Scavenger receptor class A member 3 (SCARA3), Homo sapiens

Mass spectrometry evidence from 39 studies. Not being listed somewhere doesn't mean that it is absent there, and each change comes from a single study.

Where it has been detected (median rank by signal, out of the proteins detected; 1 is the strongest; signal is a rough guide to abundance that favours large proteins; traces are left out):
• synovial membrane  #1400 of 7000 (1 study)
• IMR-90 cells  #2000 of 7500 (1 study)
• valve interstitial cells  #2600 of 7600 (1 study)
• aortic valve  #2200 of 3800 (1 study)
• bone marrow mesenchymal stem cells  #2800 of 5500 (2 studies)
• cultured adipocytes  #3400 of 6000 (1 study)
• articular chondrocytes  #3800 of 7200 (1 study)
• high-grade glioma  #3100 of 4600 (1 study)
• TIG-3 cells  #3700 of 6700 (1 study)
• Hs 578T cells  #3600 of 5800 (1 study)
• thoracic aorta  #4000 of 6800 (1 study)
• osteoblasts  #4100 of 7100 (1 study)
• fibroblasts  #4300 of 6800 (1 study)
• dermal microvascular endothelial cells  #4400 of 6500 (1 study)
• fibroblasts (Homo sapiens with Human betaherpesvirus 5)  #4700 of 6900 (1 study)
• HUVEC  #5300 of 8500 (1 study)
• Huh7 cells  #5900 of 10000 (2 studies, 5500 to 6300)
• osteosarcoma cells  #4900 of 7100 (1 study)
• embryoid bodies  #5600 of 8900 (1 study)
• melanoma  #5000 of 7300 (1 study)
• aortic endothelial cells  #5800 of 8600 (1 study)
• LS180 cells  #7200 of 11000 (1 study)

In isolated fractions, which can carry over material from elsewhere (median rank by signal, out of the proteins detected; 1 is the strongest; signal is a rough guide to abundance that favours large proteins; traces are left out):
• IMR-90 cells, insoluble fraction  #1900 of 7300 (1 study)

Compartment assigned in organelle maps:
• plasma membrane (UniProt gives endoplasmic reticulum and Golgi)  U2OS cells

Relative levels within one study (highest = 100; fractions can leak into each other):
• BT-549 cells 100, HCC1187 cells 83, SK-BR-3 cells 54, HCC1937 cells 53, down to HCC1954 cells 35
• T47D cells 100, CAL-51 cells 73, MDA-MB-157 cells 54, HCC1143 cells 35, down to BT-20 cells 22
• astrocytes 100, GIN8 cells 51
• fractions of HEK293T cells: SEC61b-positive ER membrane vesicles 100, microsomes 25, whole 9

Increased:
• embryoid bodies vs iPSCs — embryoid bodies differentiated from human hi12 iPSCs vs human hi12 induced pluripotent stem cells — 2.6x (n=3)
• embryoid body differentiation vs undifferentiated stem cells — embryoid bodies differentiated from human HS980 embryonic stem cells vs human HS980 embryonic stem cells — 2.6x (n=3)
• JC polyomavirus infection (day 28) vs mock infection — small extracellular vesicles from the supernatant of human iPSC-derived astrocytes — 1.8x (n=4)
• 48 h after enzymatic dissociation vs undissociated monolayer — human induced pluripotent stem cell-derived retinal pigment epithelium monolayers — 1.4x (n=3)
• 2% DMSO vs N2B27 medium without DMSO — human naive pluripotent stem cells differentiated in 2D culture toward trophectoderm — 2.4x

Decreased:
• LPS (24 h) vs untreated — differentiated polarized monolayers of human ARPE-19 cells — 1.4x (n=3)
• covalent PIN1 inhibitor CL41 vs DMSO — cultured human cells — 2.7x (n=2)
• covalent PIN1 inhibitor CL71 vs DMSO — cultured human cells — 1.8x (n=2)
• WEHI-092 (10 µM, 6 h) vs DMSO — human DLD-1 colorectal cancer cells — 1.6x (n=5)
• WEHI-092 (6 h) vs DMSO — human DLD-1 colorectal adenocarcinoma cells — 1.6x (n=5)
• CB039 (24 h) vs DMSO — human HCT-116 colon cancer cells — 1.9x (n=4)
• hypoxia (1% O2, 1 week) vs normoxia (21% O2) — human HEK293 wild-type cells — quantified only in Normoxia (n=3)
• doxycycline-induced SPG7 E409Q vs uninduced (DMSO) — human HEK cells with inducible His-tagged SPG7 — 1.7x (n=5)
• PHD2 and GSTP1 double knockout vs control — human HT29 colorectal cancer cells — quantified only in Control (n=3)
• replicative senescent vs proliferative — NP-40-insoluble fraction of human IMR90 lung fibroblasts — 1.7x (n=4)
• replicative senescent vs proliferative, both ATP-supplemented — NP-40-insoluble fraction of human IMR90 lung fibroblasts — 1.5x (n=4)
• replicative senescent vs proliferative — NP-40-soluble fraction of human IMR90 lung fibroblasts — 1.6x (n=4)
• replicative senescent vs proliferative, both ATP-supplemented — NP-40-soluble fraction of human IMR90 lung fibroblasts — 1.6x (n=4)
• replicative senescent vs proliferative — total lysate of human IMR90 lung fibroblasts — 1.6x (n=4)
• Inflachromene (5 days) vs untreated — proliferative early-passage human IMR90 lung fibroblasts — 3.7x (n=3)
• serum starvation (0.01% FBS, 1 day) vs complete medium — proliferative early-passage human IMR90 lung fibroblasts — 1.9x (n=3)
• replicative senescence vs proliferative cells — human IMR90 lung fibroblasts — 1.6x (n=4)
• erdafitinib-resistant vs parental — human JMSU1 bladder cancer cells — quantified only in parental (n=3)
• differentiation for 10 days vs undifferentiated, wild type — human SH-SY5Y neuroblastoma cells — 2.1x (n=3)
• 1 mM glyoxal (48 h) vs untreated — primary human umbilical vein endothelial cells (HUVEC) — 1.9x (n=4)

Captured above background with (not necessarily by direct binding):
• HA-calnexin pull-down vs HA tag alone, mock-infected — anti-HA pull-downs from human A549 cells constitutively expressing HA-tagged proteins — quantified only in CNX mock (n=4)
• biotinylated glycoproteins vs non-biotinylated background, TECPR2 mutant cells — cell surface of human 293T cells — quantified only in MUT surface (n=4)